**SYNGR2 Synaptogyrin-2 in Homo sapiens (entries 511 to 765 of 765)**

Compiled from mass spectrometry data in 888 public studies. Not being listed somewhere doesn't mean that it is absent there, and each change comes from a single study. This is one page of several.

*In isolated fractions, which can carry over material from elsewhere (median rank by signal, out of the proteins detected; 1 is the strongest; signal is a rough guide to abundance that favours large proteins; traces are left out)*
- SK-N-AS cells, plasma membrane  rank 360 of 4400 (1 study)
- HEK293T cells, lysosomes  rank 340 of 2700 (1 study)
- lung, soluble fraction  rank 320 of 2300 (1 study)
- MCF-7 cells, extracellular vesicles  rank 310 of 2100 (3 studies, 140 to 760)
- SHEP21N cells, membranes  rank 400 of 3200 (1 study)
- MDA-MB-231 cells, membranes  rank 480 of 4300 (1 study)
- glomerulus, cellular fraction  rank 350 of 2300 (1 study)
- Kelly cells, plasma membrane  rank 460 of 3400 (1 study)
- cerebral cortex, microvessels  rank 630 of 6100 (1 study)
- induced pluripotent stem cells, mitochondria-enriched membranes  rank 480 of 3300 (1 study)
- NLF cells, plasma membrane  rank 570 of 4300 (1 study)
- ARPE-19 cells, extracellular vesicles  rank 360 of 1700 (1 study)
- HCT116 cells, membranes  rank 570 of 3800 (1 study)
- MCF7 cells, membrane and organelle fraction  rank 400 of 1800 (1 study)
- PLB-985 cells, extracellular vesicles  rank 370 of 1500 (1 study)
- RT4 cells, amyloid fraction  rank 350 of 1300 (1 study)
- HEK293 cells, mitochondria  rank 850 of 7000 (2 studies, 730 to 970)
- PLB-985 cells, extracellular vesicles (Homo sapiens with Aspergillus fumigatus)  rank 400 of 1500 (1 study)
- THP-1 macrophages, lipid droplets  rank 420 of 1600 (1 study)
- LoVo cells, extracellular vesicles  rank 470 of 2000 (1 study)
- SK-N-BE(2)-C cells, plasma membrane  rank 750 of 4900 (1 study)
- kidney tubulointerstitium, cellular fraction  rank 490 of 2000 (1 study)
- PC-3 cells, extracellular vesicles  rank 510 of 2100 (2 studies, 160 to 870)
- HT-29 cells, extracellular vesicles  rank 540 of 2300 (1 study)
- MDA-MB-231 cells, extracellular vesicles  rank 480 of 1800 (1 study)
- lung adenocarcinoma cell lines, membranes  rank 550 of 2200 (1 study)
- MDA-MB-231 cells, cytosol  rank 770 of 4200 (1 study)
- K562 cells, mitochondria insoluble fraction  rank 650 of 2700 (1 study)
- HEK293T cells, REEP5-positive ER membrane vesicles  rank 780 of 3700 (1 study)
- apoptotic bodies, extracellular vesicles  rank 620 of 2200 (1 study)
- DOK cells, migrasomes  rank 630 of 2300 (1 study)
- breast adipose tissue, extracellular vesicles  rank 640 of 2300 (1 study)
- NCI-H358 cells in decellularized lung scaffold, extracellular matrix extract (Homo sapiens with Rattus norvegicus)  rank 740 of 3000 (1 study)
- neuroblastoma xenograft, plasma membrane  rank 970 of 4300 (1 study)
- NGP cells, plasma membrane  rank 1100 of 5500 (1 study)
- PNT2 cells, membranes  rank 900 of 3000 (1 study)
- brain white matter, myelin  rank 1200 of 4600 (1 study)
- LAPC-4 cells, extracellular vesicles  rank 1300 of 5600 (1 study)
- vascular smooth muscle cells, extracellular vesicles  rank 1100 of 3900 (1 study)
- glioblastoma cells, mitochondria-associated membranes  rank 2100 of 7500 (1 study)

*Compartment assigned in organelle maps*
- plasma membrane (UniProt gives cytoplasmic vesicle membrane and cytoplasmic vesicle)  MRC-5 cells, fibroblasts, U2OS cells
- cytoplasm  MRC-5 cells, fibroblasts
- Golgi apparatus, including endosome and lysosome (UniProt gives cytoplasmic vesicle membrane and cytoplasmic vesicle)  HCC827 cells, MCF7 cells, NCI-H322 cells, U251 cells

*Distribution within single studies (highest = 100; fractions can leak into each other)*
- prostate cancer cell lines 100, biliary tract cancer cell lines 95, breast cancer cell lines 80, large intestine cancer cell lines 72, down to soft tissue cancer cell lines 28
- HCC1419 cells 100, T47D cells 91, HCC1143 cells 70, CAL-51 cells 68, down to SUM149PT cells 52
- HCC2157 cells 100, SUM185PE cells 80, MDA-MB-453 cells 64, HCC1599 cells 59, down to BT-549 cells 34
- Kupffer cells 100, hepatocytes 12, liver sinusoidal endothelial cells 11, hepatic stellate cells 8
- UT-7 cells 100, SD-1 cells 91, HL-60 cells 89, ME-1 cells 86, down to HEL92.1.7 cells 19
- SK-MEL-1 cells 100, SH-4 cells 85, SK-MEL-3 cells 83, G-361 cells 69, down to RPMI-7951 cells 30
- COG-LL-356h cells 100, CCRF-SB cells 89, MN-60 cells 57, COG-LL-355h cells 44, down to MOLT-17 cells 27
- SU.86.86 cells 100, KYSE-270 cells 78, TT cells 67, COR-L24 cells 21
- SK-BR-3 cells membranes 100, Caco-2 cells membranes 35, PNT2 cells membranes 26
- CAL-33 cells 100, HEK293T cells 55, Jurkat cells 45, SK-N-AS cells 29
- PLC/PRF/5 cells 100, HepG2 cells 46, Hep3B cells 41, HLE cells 35, down to HuH-1 cells 19
- MCF7 cells 100, A431 cells 48, K562 cells 23, NCI-H2030 cells 21, down to NCI-H1975 cells 7
- MM.1S cells extracellular vesicles 100, U266 cells extracellular vesicles 25, H929 cells extracellular vesicles 1
- PLC/PRF/5 cells 100, PH5CH-LTm cells 54, PH5CM-LTb1 cells 51, HepG2 cells 46, down to SNU-387 cells 19
- NCI-H1437 cells culture medium 100, NCI-H23 cells culture medium 58, NCI-H1975 cells culture medium 26
- GIN31 cells membranes 100, astrocytes membranes 63, GIN8 cells membranes 51, GIN28 cells membranes 25
- OVSAHO cells 100, CaOV3 cells 75, NIH:OVCAR-3 cells 65, JHOC-5 cells 37, down to A2780 cells 7
- gastric tumor tissue 100, gastric tumor tissue immune cells 66, gastric tumor stroma 29
- K562 cells 100, NOMO-1 cells 53, MOLM-16 cells 41
- fractions of HEK293T cells: REEP5-positive ER membrane vesicles 100, microsomes 44, whole 10
- fractions of HEK293T cells: SEC61b-positive ER membrane vesicles 100, microsomes 79, whole 22
- fractions of MDA-MB-231 cells: large extracellular vesicles 100, motile vesicles 81, blebbisomes 69, small extracellular vesicles 29

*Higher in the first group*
- human 22Rv1 prostate cancer cells; PeS-9 (4 µM, 48 h) vs DMSO vehicle: 1.5× (n=3)
- human 22Rv1 prostate cancer cells vs human RWPE-1 benign prostate epithelial cells; 22Rv1 prostate cancer cells vs benign RWPE-1 cells, both in MEM: 2.5× (n=3)
- human A549 lung carcinoma cells; PRDX6 knockdown vs control siRNA: 1.8× (n=3)
- engineered cardiac microtissues from human embryonic stem cell-derived cardiomyocytes and fibroblasts; hESC-macrophage engraftment vs no macrophages, day 3: 1.6× (n=7)
- human CHLA-25 Ewing sarcoma cells with doxycycline-inducible EWSR1-ERG shRNA; doxycycline-induced EWSR1-ERG knockdown vs untreated: 1.9× (n=3)
- primary chronic lymphocytic leukemia B cells from peripheral blood of patients, cultured ex vivo; 96 h after BCR stimulation vs before stimulation: 2.5× (n=6)
- primary human coronary artery endothelial cells cultured for 7 days; 1% O2 vs 20% O2 for 7 days: 2.4× (n=5)
- cultured human cells; STM METTL3 inhibitor vs DMSO: 1.9× (n=4)
- adipocytes differentiated in culture from stromal vascular fraction cells of human subcutaneous adipose tissue; rosiglitazone vs solvent control: 2.6× (n=7)
- human EW-3 Ewing sarcoma cells with doxycycline-inducible EWSR1-ERG shRNA; doxycycline-induced EWSR1-ERG knockdown vs untreated: 1.8× (n=3)
- human HEK293T cells; MG132 vs DMSO in cysteine-free medium: 1.6× (n=4)
- human HFF-1 foreskin fibroblasts; HCMV infection (72 h) vs mock, in ZAP knockout cells: 1.6× (n=4)
- human HMC3 microglial cells; Torin2 (24 h) vs DMSO: 1.8× (n=3)
- human Hs578T breast cancer cells; CD44 siRNA knockdown vs control: 1.3× (n=3)
- human HT29 colorectal cancer cells; PHD2 and GSTP1 double knockout vs control: 1.5× (n=3)
- human Huh7 hepatoma cells; MERS-CoV infection (24 h) vs mock: 1.6× (n=3)
- NP-40-insoluble fraction of human IMR90 lung fibroblasts; replicative senescent vs proliferative: quantified only in Senescent (n=4)
- NP-40-soluble fraction of human IMR90 lung fibroblasts; replicative senescent vs proliferative, both ATP-supplemented: 1.6× (n=4)
- total lysate of human IMR90 lung fibroblasts; replicative senescent vs proliferative: 1.6× (n=4)
- proliferative early-passage human IMR90 lung fibroblasts; DMAG-17 (3 days) vs untreated: 1.6× (n=3)
- human IMR90 lung fibroblasts; replicative senescence vs proliferative cells: 1.6× (n=4)
- human IMR90 lung fibroblasts; replicative senescence vs proliferative: 1.5× (n=4)
- induced hepatocytes differentiated from human iPSCs in culture vs human induced pluripotent stem cells; induced hepatocytes vs iPSCs, both control: quantified only in iHep control (n=5)
- human induced pluripotent stem cells 201B7 vs human dermal fibroblasts HDF1388 in culture; iPSC 201B7 vs parental dermal fibroblasts: 6.5× (n=3)
- human induced pluripotent stem cells differentiated into keratinocytes in culture; day 17 of differentiation vs day 0: 4.1× (n=5)
- human Ff-I01 iPSCs differentiated into hepatocyte-like cells in 2D culture; day 4 of differentiation vs day 0 iPSCs: 1.6× (n=2)
- human Ff-I01 iPSCs differentiated into hepatocyte-like cells in 2D culture; day 7 of differentiation vs day 0 iPSCs: 1.6× (n=3)
- human Ff-I01 iPSCs differentiated into hepatocyte-like cells in 2D culture; day 9 of differentiation vs day 0 iPSCs: 1.5× (n=3)
- human Ff-I01 iPSCs differentiated into hepatocyte-like cells in 2D culture; day 11 of differentiation vs day 0 iPSCs: 2× (n=3); this study has 3 more such comparisons
- immortalized human KM155C25 skeletal muscle satellite cells; differentiation day 2 (48 h) vs proliferating myoblasts (day -1): 1.4× (n=3)
- immortalized human KM155C25 skeletal muscle satellite cells; differentiation day 3 (72 h) vs proliferating myoblasts (day -1): 2.5× (n=3)
- immortalized human KM155C25 skeletal muscle satellite cells; differentiation day 4 (96 h) vs proliferating myoblasts (day -1): 3.1× (n=3)
- liver tissue from patients with hepatocellular carcinoma; hepatocellular carcinoma tumor vs adjacent non-tumor tissue: 2× (n=124)
- human LNCaP prostate cancer cells vs human RWPE-1 benign prostate epithelial cells; LNCaP prostate cancer cells vs benign RWPE-1 cells, both in MEM: 3.7× (n=3)
- human LNCaP cells grown in charcoal-stripped serum medium; 10 nM R1881 vs ethanol vehicle: 2× (n=3)
- human LNCaP cells; compound T (48 h) vs DMSO: 2× (n=3)
- airway cells laser-microdissected from human lung tissue sections; fibrotic uninvolved airways vs non-fibrotic control airways: 2.9× (n=6)
- airway cells laser-microdissected from human lung tissue sections; fibrotic honeycomb airways vs non-fibrotic control airways: 4.4× (n=6)
- FACS-sorted green-labelled human M1B26 cells (transformed MCF10A derivative) vs FACS-sorted red-labelled human MCF10A breast epithelial cells; transformed M1B26 cells vs MCF10A cells: 1.9× (n=5)
- monocyte-derived myeloid cells from healthy human blood donors vs monocytes from healthy human blood donors; M2 macrophages vs monocytes: 1.8× (n=3)
- human MDA-MB-231 breast cancer cells; PLXNB2 siRNA knockdown vs control siRNA, both as clusters: 1.8× (n=3)
- human MDA-MB-231 breast cancer cells; palbociclib (7 days) vs DMSO, in serum-containing medium: 2.4× (n=2)
- human MDA-MB-231 breast cancer cells; palbociclib (7 days) vs DMSO, serum-free medium for the last 24 h: 2.4× (n=3)
- human MDA-MB-231 breast cancer cells vs human MCF-10A breast epithelial cells; MDA-MB-231 triple-negative breast cancer cells vs non-tumorigenic MCF-10A cells: 1.6× (n=9)
- primary human myotubes differentiated in culture from skeletal muscle myoblasts in serum-free medium; IGF1 supplementation vs none, day 3 of differentiation: 1.7× (n=4)
- primary human myotubes differentiated in culture from skeletal muscle myoblasts in serum-free medium; IGF1 supplementation vs none, day 5 of differentiation: 1.5× (n=4)
- primary human myotubes differentiated in culture from skeletal muscle myoblasts in serum-free medium; day 10 vs day 1 of differentiation, without IGF1: quantified only in -IGF1 day 10 (n=4)
- primary human myotubes differentiated in culture from skeletal muscle myoblasts in serum-free medium; day 10 vs day 1 of differentiation, with IGF1: 6.5× (n=4)
- human OCI-Ly18 diffuse large B cell lymphoma cells; EZH2 inhibitor vs DMSO: 2.7× (n=4)
- human OCI-Ly18 diffuse large B cell lymphoma cells; DOT1L inhibitor plus EZH2 inhibitor vs DMSO: 3× (n=4)
- human OMM2.5 uveal melanoma cells expressing Cas9 with a doxycycline-inducible CDS2 sgRNA; doxycycline-induced CDS2 knockout vs DMSO vehicle: 1.4× (n=3)
- human OV231 ovarian cancer cells; wheldone (1 µM, 24 h) vs DMSO: 1.6× (n=3)
- human PANC-1 pancreatic cancer cells; RMC-7977 (168 h) vs DMSO: 1.7× (n=3)
- pancreatic cells differentiated in vitro from human embryonic stem cell line HUES8; day 59 duct-like organoids vs day 13 pancreatic progenitors: 2.1× (n=3)
- human PC3 prostate cancer cells vs human RWPE-1 benign prostate epithelial cells; PC3 prostate cancer cells vs benign RWPE-1 cells, both in MEM: 4.2× (n=3)
- primary human retinal endothelial cells; miR-143 mimic vs scrambled control miRNA: 1.7× (n=4)
- human RPE1 cells arrested in G1 with palbociclib; palbociclib 6 days vs 2 days: 1.3× (n=3)
- human RPE1 cells arrested in G1 with palbociclib; enlarged cells vs contact-inhibited cells, both in palbociclib for 6 days: 1.4× (n=3)
- human SEM B-cell acute lymphoblastic leukemia cells carrying an auxin-inducible degron on CTCF; CTCF degradation by IAA (48 h) vs untreated: 1.3× (n=3)
- in vitro differentiated human SGBS adipocytes; 10 µM TBBPS vs DMSO (4 days): 1.9× (n=4)
- in vitro differentiated human SGBS adipocytes; rosiglitazone vs DMSO (8 days): 1.8× (n=3)
- in vitro differentiated human SGBS adipocytes; 10 µM TBBPA vs DMSO (8 days): 3.1× (n=4)
- in vitro differentiated human SGBS adipocytes; 10 µM TBBPS vs DMSO (8 days): 2.7× (n=4); this study has 2 more such comparisons
- human SH-SY5Y neuroblastoma cells; heterozygous USP7 knockout vs wild type, undifferentiated: 2.4× (n=3)
- human SH-SY5Y neuroblastoma cells; heterozygous USP7 knockout vs wild type, differentiated: 2.3× (n=3)
- human SH-SY5Y neuroblastoma cells; differentiation for 10 days vs undifferentiated, wild type: 1.8× (n=3)
- full-thickness skin biopsies from leg wounds of healthy older adults; 2 days after wounding vs 1 day after wounding: 1.5× (n=14)
- full-thickness skin biopsies from leg wounds of healthy older adults; 7 days after wounding vs 1 day after wounding: 1.3× (n=14)
- human SW1222 colorectal cancer cells; hypoxia vs normoxia, both at pH 6.4: 1.6× (n=3)
- in vitro stimulated primary human T cells; chronic vs acute stimulation at day 6: 2.1× (n=3)
- in vitro stimulated primary human T cells; chronic vs acute stimulation at day 8: 2× (n=3)
- PMA-differentiated human THP-1 macrophages vs human THP-1 cells; PMA-differentiated M0 macrophages vs undifferentiated THP-1 monocytes: 3× (n=3)
- human WI-38 fibroblast cells; aging vs control: 3.2×

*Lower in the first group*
- primary B cells isolated from human peripheral blood and cultured; EBV infection (2 days) vs uninfected: 1.3× (n=3)
- primary B cells isolated from human peripheral blood and cultured; EBV infection (4 days) vs uninfected: 2.1× (n=3)
- primary B cells isolated from human peripheral blood and cultured; EBV infection (7 days) vs uninfected: 2.2× (n=3)
- primary B cells isolated from human peripheral blood and cultured; EBV infection (14 days) vs uninfected: 2.3× (n=3)
- primary B cells isolated from human peripheral blood and cultured; EBV infection (28 days) vs uninfected: 1.8× (n=3)
- human BT-549 breast cancer cells vs human MCF-10A breast epithelial cells; BT-549 triple-negative breast cancer cells vs non-tumorigenic MCF-10A cells: 1.9× (n=9)
- cultured human cells; Toxoplasma gondii infection vs uninfected: quantified only in uninfected (n=6)
- human neocortex-derived neuroepithelial stem cell cultures; 30 days of differentiation vs undifferentiated stem cells: 4.1× (n=3)
- human neocortex-derived neuroepithelial stem cell cultures; 60 days of differentiation vs undifferentiated stem cells: 1.8× (n=3)
- human neocortex-derived neuroepithelial stem cell cultures; 90 days of differentiation vs undifferentiated stem cells: 2.6× (n=3)
- human neocortex-derived neuroepithelial stem cell cultures; 120 days of differentiation vs undifferentiated stem cells: 2.3× (n=2)
- embryoid bodies differentiated from human hi12 iPSCs vs human hi12 induced pluripotent stem cells; embryoid bodies vs iPSCs: 1.5× (n=3)
- laser-microdissected epithelial cells from human fallopian tube lesions and high-grade serous carcinoma; STIL vs FOXJ1-negative epithelium: 1.5× (n=8)
- human HEK293T cells; HBO1 overexpression vs empty vector: quantified only in vector control (n=3)
- human HEK293T cells; chronic heat stress 39 °C for 1 day vs 37 °C, wild type: 1.8× (n=3)
- mitochondria isolated from human HEK293T cells; CRISTA (SMIM26) knockout vs scramble control: 1.5× (n=4)
- human HT-29 colorectal adenocarcinoma cells; 25 µM mitragynine (24 h) vs DMSO vehicle: 2.8× (n=5)
- human HT-29 colorectal adenocarcinoma cells; 50 µM mitragynine (24 h) vs DMSO vehicle: 2.2× (n=5)
- H9 human embryonic stem cells differentiating into induced neurons by NGN2 induction; day 4 vs day 0 of neuronal differentiation: 1.5× (n=2)
- H9 human embryonic stem cells differentiating into induced neurons by NGN2 induction; day 6 vs day 0 of neuronal differentiation: 2× (n=2)
- H9 human embryonic stem cells differentiating into induced neurons by NGN2 induction; day 8 vs day 0 of neuronal differentiation: 2.9× (n=2)
- H9 human embryonic stem cells differentiating into induced neurons by NGN2 induction; day 10 vs day 0 of neuronal differentiation: 3.3× (n=2)
- H9 human embryonic stem cells differentiating into induced neurons by NGN2 induction; day 12 vs day 0 of neuronal differentiation: 4.1× (n=2)
- human iPSC-derived cells carrying doxycycline-inducible NGN2, cultured feeder-free; day 7 of neuronal induction vs undifferentiated iPSCs: quantified only in iPSC (n=3)
- human iPSC-derived cells carrying doxycycline-inducible NGN2, cultured feeder-free; day 14 of neuronal induction vs undifferentiated iPSCs: 4.9× (n=3)
- human induced pluripotent stem cells differentiated into keratinocytes in culture; passage 0 vs day 17 of differentiation: 2.6× (n=5)
- human KM-12 colorectal cancer cells; 100 nM CG-428 (2 h) vs DMSO: 5.1× (n=3)
- human KM-12 colorectal cancer cells; 100 nM JWJ-378 (6 h) vs DMSO: 5.7× (n=3)
- fresh-frozen tumour tissue from patients with liver or bile duct cancers; hepatocellular carcinoma vs intrahepatic cholangiocarcinoma on normal liver: 3.5× (n=6)
- human LNCaP prostate cancer cells grown as 3D organoids in matrix; apalutamide-resistant vs parental: 1.6× (n=4)
- membrane proteins from human lung adenocarcinoma cell lines; CL1-5 cell line vs CL1-0 cell line: 3.7× (n=3)
- early-stage non-small cell lung cancer tumours; large cell neuroendocrine carcinoma vs adenocarcinoma: 1.5× (n=10)
- monocyte-derived myeloid cells from healthy human blood donors; CAF-induced MDSC vs immature dendritic cells: 4.2× (n=3)
- formalin-fixed paraffin-embedded pancreas tissue from people; acinar cell carcinoma vs normal: 1.5× (n=9)
- formalin-fixed paraffin-embedded pancreas tissue from people; pancreatoblastoma vs normal: 2.1× (n=9)
- human ReNcell neural stem cells differentiated into neurons; day 3 vs day 0 of neuronal induction, 2D culture: 2.2× (n=2)
- human ReNcell neural stem cells differentiated into neurons; day 8 vs day 0 of neuronal induction, 2D culture: 2.6× (n=2)
- human ReNcell neural stem cells differentiated into neurons; day 18 vs day 0 of neuronal induction, 2D culture: 2.7× (n=2)
- human ReNcell neural stem cells differentiated into neurons; day 3 vs day 0 of neuronal induction, 3D culture: 1.5× (n=2); this study has 2 more such comparisons
- human induced pluripotent stem cell-derived retinal pigment epithelium monolayers; 48 h after enzymatic dissociation vs undissociated monolayer: 1.3× (n=3)
- human SH-SY5Y neuroblastoma cells; differentiated vs undifferentiated, wild type: 1.9× (n=3)
- human SKOV3 ovarian cancer cells; PIK3R2 siRNA vs nonspecific siRNA: 1.6× (n=3)
- sputum of adults and adolescents; primary ciliary dyskinesia vs cystic fibrosis before therapy: 1.5× (n=29)
- human U251 glioblastoma cells under continuous temozolomide treatment; temozolomide for 6 days vs untreated: 1.8× (n=5)
- human U251 glioblastoma cells under continuous temozolomide treatment; temozolomide for 10 days vs untreated: 1.7× (n=5)
- extracellular vesicles from human U266 multiple myeloma cells vs extracellular vesicles from human MM.1s multiple myeloma cells; U266 EVs vs MM.1s EVs: 3.9× (n=3)
- laser-microdissected formalin-fixed post-mortem human brain tissue; MS chronic inactive lesion vs control white matter: quantified only in control white matter (n=3)

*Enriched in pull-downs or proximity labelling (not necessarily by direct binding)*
- streptavidin pull-downs of biotinylated proteins from human cells expressing APEX constructs; APEX-KCNK3 pull-down vs YFP or empty-vector control: quantified only in APEX-KCNK3 (n=3)
- neutravidin pull-downs of clicked probe-labeled proteins from human epithelial cancer cells; x-alk-IAA probe with UV vs without UV: 3.2× (n=4)
- neutravidin pull-downs of clicked probe-labeled proteins from human epithelial cancer cells; x-alk-TA probe with UV vs without UV: 9.7× (n=4)
- streptavidin pull-downs of biotinylated proteins from human HEK293 cells; APEX2-CFTR WT pull-down vs non-transfected cells: 18× (n=3)
- Strep-Tactin pull-downs from human HEK293 Jump-In cells expressing Strep-HA tagged bait; SLC6A8 wild-type pull-down vs GFP alone: quantified only in SLC6A8 WT (n=2)
- anti-Drp1 nanotrap and GFP-Trap pull-downs from soluble lysates of human HEK293 cells; Drp1 nanotrap D63 pull-down vs GFP-Trap control: 2.2× (n=3)
- antibody-guided proximity-labeling pull-downs from human HEK293T cells; anti-SSBP1 antibody vs control IgG: quantified only in SSBP1 antibody (n=3)
- human 293T cells expressing APEX2 alone or APEX2-tagged ER exit site components; APEX2-SEC12 vs APEX2 alone, in parental cells: quantified only in PAR SEC12 (n=4)
- human 293T cells expressing APEX2 alone or APEX2-tagged ER exit site components; APEX2-SEC13 vs APEX2 alone, in parental cells: quantified only in PAR SEC13 (n=4)
- human 293T cells expressing APEX2 alone or APEX2-tagged ER exit site components; APEX2-SEC23B vs APEX2 alone, in parental cells: quantified only in PAR SEC23B (n=4)
- human 293T cells expressing APEX2 alone or APEX2-tagged ER exit site components; APEX2-SEC12 vs APEX2 alone, in TECPR2 mutant cells: quantified only in MUT SEC12 (n=4); this study has 6 more such comparisons
- probe-labelled, click-enriched proteins from human HEK293T cells overexpressing ZDHHC7; ZDHHC7(L57G) vs wild-type ZDHHC7, both labelled with 20-Bz probe: quantified only in L57G mutant (n=4)
- anti-GFP BiCAP pull-downs from human HEK293T cells co-expressing V1 and V2 constructs; FAM134B BiCAP pull-down vs control vector pull-down: 2.9× (n=3)
- anti-GFP BiCAP pull-downs from human HEK293T cells co-expressing V1 and V2 constructs; FAM134B BiCAP pull-down vs control vector pull-down, both with Torin 1: 2.8× (n=3)
- streptavidin pull-downs of APEX2-biotinylated proteins from human HEK293T cells; late endosome/lysosome APEX2 (LAMTOR1) vs cytosolic APEX2 (NES): 3.6× (n=3)
- streptavidin pull-downs of APEX2-labelled proteins from human HEK293T cells expressing APEX2 fusion constructs; wild-type ZFP36L1-APEX2 pull-down vs GFP-APEX2 control: 2.3× (n=3)
- anti-FLAG pull-downs from human HEK293T cells co-expressing PLD3 and FICD; PLD3-FLAG pull-down vs untagged PLD3 control: 24× (n=3)
- anti-FLAG pull-downs from human HEK293T cells co-expressing FICD and PLD3; FICD-FLAG pull-down vs untagged FICD control: 2.2× (n=3)
- anti-FLAG pull-downs from human HEK293T cells transfected with 3xFLAG-tagged constructs; 3xFLAG-SidL-H571A pull-down vs 3xFLAG-GFP pull-down: quantified only in SidL-H571A bait (n=3)
- streptavidin pull-downs of biotinylated proteins from human HEK293 T-REx cells expressing miniTurboID-V5; PRICKLE2 miniTurboID vs miniTurboID alone: 4.8× (n=5)
- streptavidin pull-downs of biotinylated proteins from human HEK293 T-REx cells expressing miniTurboID-V5; PRICKLE3 miniTurboID vs miniTurboID alone: 4.7× (n=5)
- anti-GFP pull-downs from human MCF-7 cells overexpressing GFP-tagged proteins vs anti-GFP pull-downs from human MCF-7 cells overexpressing GFP; GFP-TSPN6 pull-down vs GFP alone: quantified only in GFP-TSPN6 (n=4)
- anti-FLAG pull-downs from human MDA-MB-231 cells; Flag-UBL3 pull-down vs Flag-UBL3 C113/114A mutant pull-down: 19× (n=3)
- anti-galectin-9 immunoprecipitates from human monocyte-derived dendritic cells vs anti-IgG isotype control immunoprecipitates from human monocyte-derived dendritic cells; galectin-9 IP vs isotype IgG IP: 15× (n=3)
- probe-labelled, click-enriched proteins from human PANC-1 cells overexpressing ZDHHC20; ZDHHC20(Y181G) vs wild-type ZDHHC20, both labelled with 18-Bz probe: 5.6× (n=4)
- streptavidin pull-downs from human SH-SY5Y cells stably expressing myc-APEX2-CCNF; APEX2-CCNF biotinylation with biotin-phenol vs without biotin-phenol: quantified only in with biotin-phenol (n=3)

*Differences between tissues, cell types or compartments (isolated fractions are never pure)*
- Homo sapiens A549 cells; late vs early endosomes, infected without amphotericin B: 2.2× higher (n=3)
- Homo sapiens extracellular vesicles; adipocyte-fraction EVs vs stromal vascular fraction EVs: 1.8× higher (n=11)
- extracellular vesicles isolated by density gradient from postmortem brain tissue of individuals with Alzheimer's disease; density fraction 4 (endo-lysosomal-enriched EVs) vs fraction 1 (plasma membrane-enriched EVs): 3.3× higher (n=8)
- extracellular vesicles isolated by density gradient from postmortem brain tissue of individuals with Alzheimer's disease; density fraction 8 vs fraction 1: 8.6× higher (n=5)
- archival FFPE triple-negative breast cancer tissue, laser-microdissected cellular neighborhoods; immune-enriched vs tumor-enriched cellular neighborhood: 1.8× higher (n=4)
- Homo sapiens CD4+ T cells; membrane/organelle fraction vs cytosol, resting cells: 2.5× higher (n=3)
- Homo sapiens; CD8+ T cells vs B cells: 8× lower (n=4)
- cortical brain tissue of healthy adult humans; isolated cerebral vessels vs bulk cortical tissue: 7.7× higher (n=4)
- conditioned medium of human DiFi colorectal cancer cells; supermeres vs extracellular vesicle pellet, 2D culture: quantified only in EV pellet 2D (n=3)
- conditioned medium of human DiFi colorectal cancer cells grown in a 3D hollow-fiber bioreactor; heavy EVs vs small EVs: 2.9× higher (n=4)
- laser-capture microdissected formalin-fixed lung tissue from humans; epithelium overlying fibroblastic foci vs IPF alveoli: 1.6× lower (n=11)
- laser-microdissected epithelial cells from human fallopian tube lesions and high-grade serous carcinoma; FOXJ1-positive vs FOXJ1-negative epithelium: 1.8× lower (n=25)
- Homo sapiens; fibroblastic focus vs adjacent alveoli: 1.9× lower (n=6)
- laser-capture microdissected formalin-fixed lung tissue from humans; fibroblastic foci vs IPF alveoli: 3.4× lower (n=12)
- Homo sapiens; tumor cell regions vs cancer-associated fibroblast regions: 3.4× higher (n=3)
- Homo sapiens hCMEC/D3 cells; plasma membrane vs crude membrane in hCMEC/D3 cells: 2.1× higher (n=3)
- Homo sapiens; immortalized HCMEC/D3 cells vs primary HBMVEC: 1.9× lower (n=3)
- Homo sapiens; HCT116 vs HCT15 cells, both with BSA vehicle: 1.7× lower (n=6)
- Homo sapiens HEK293F cells; nuclear fraction vs cytoplasmic fraction: quantified only in cytoplasm input (n=4)
- human HEK293T cells expressing cleavable epitope-tagged REEP5; microsomes vs cell lysate: 3.8× higher (n=3)
- human HEK293T cells expressing cleavable epitope-tagged SEC61b; microsomes vs cell lysate: 3.5× higher (n=3)
- Homo sapiens; HT-29 cells vs iPSCs: 2.3× higher (n=3)
- Homo sapiens; KURAMOCHI vs OVSAHO cells: 3.4× lower (n=6)
- Homo sapiens; KURAMOCHI vs NIHOVCAR3 cells: 2.2× lower (n=6)
- Homo sapiens; KURAMOCHI vs CAOV3 cells: 2.5× lower (n=6)
- extracellular vesicles from human MDA-MB-231 breast cancer cells; MoVes vs small EVs: 2.9× higher (n=3)
- Homo sapiens; islets vs exocrine tissue, non-pregnant: 1.8× lower (n=6)
- Homo sapiens; stroma vs tumor epithelium: 17× lower (n=15)
- Homo sapiens; PC3 vs 22RV1 cells, both vehicle controls in full medium: 2× higher (n=2)
- Homo sapiens; skull vs pelvis: 1.8× lower (n=15)
- human SW480 colorectal cancer cells; small extracellular vesicles vs cell lysate: 2.3× higher (n=3)
- human SW480 colorectal cancer cells; large extracellular vesicles vs cell lysate: 1.9× higher (n=3)

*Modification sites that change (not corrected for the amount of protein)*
- S3 phosphorylation (O43760): human ACHN kidney cancer cells with scrambled shRNA; 24 h after ionizing irradiation vs not irradiated, scrambled shRNA: 2.2× higher (n=4)
- S3 phosphorylation (O43760): human HaCaT cells; 10% serum (10 min) vs untreated: 2.6× higher (n=4)
- S3 phosphorylation (O43760): human liver cancer cells; PIM3 overexpression vs control: 1.8× higher (n=3)
- S3 phosphorylation (O43760): primary human monocyte-derived macrophages differentiated in vitro from blood CD14+ monocytes; M2a (M-CSF, then IL-4 and IL-13) vs M1 (GM-CSF, then LPS and IFN-γ): 12× higher (n=4)
- S3 phosphorylation (O43760): human OVCAR5 ovarian cancer cells; cisplatin for 24 h vs untreated, V5 control cells: quantified only in V5 untreated (n=4)
- S3 phosphorylation (O43760): human PANC-1 pancreatic carcinoma cells; vvDD-IL2 vaccinia virus infection vs mock: 1.5× higher (n=4)
- S3 phosphorylation (O43760): human pancreatic ductal adenocarcinoma cells; copanlisib plus subasumstat (24 h) vs vehicle control (24 h): 2.3× higher (n=3)
- S3 phosphorylation (O43760): human retinal pigment epithelial cells; okadaic acid vs untreated: 2.6× higher (n=3)
- S3 phosphorylation (O43760): human RPE-1 retinal pigment epithelial cells; DYRK1A(WT)-SFB overexpression vs parental: 1.8× higher (n=4)
- S3 phosphorylation (O43760): human RPE-1 retinal pigment epithelial cells; kinase-dead DYRK1A(K188R)-SFB vs wild-type DYRK1A-SFB overexpression: 2.2× lower (n=4)
- S3 phosphorylation (O43760): human SW-480 colorectal adenocarcinoma cells; LB-100 (4 µM, 12 h) vs untreated: 1.5× lower (n=4)
- Y6 tyrosine phosphorylation (O43760): human TMD8 B-cell lymphoma cells expressing analog-sensitive CSK-T266G; 3-IB-PP1 (15 min) vs DMSO: 2.5× higher (n=2)